**OsJ_37027 (carotenoid 9,10-dioxygenase) in Oryza sativa [A0A8J8XL61]**

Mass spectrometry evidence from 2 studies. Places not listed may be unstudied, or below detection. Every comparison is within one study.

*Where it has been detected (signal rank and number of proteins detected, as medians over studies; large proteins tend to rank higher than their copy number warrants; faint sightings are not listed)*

• leaf — rank 1800 of 7700 (2 studies, 900 to 2600)
• seed — rank 4200 of 6000 (1 study)

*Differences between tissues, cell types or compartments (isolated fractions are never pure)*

• seed vs leaf — Oryza sativa — 2.5x lower (n=3)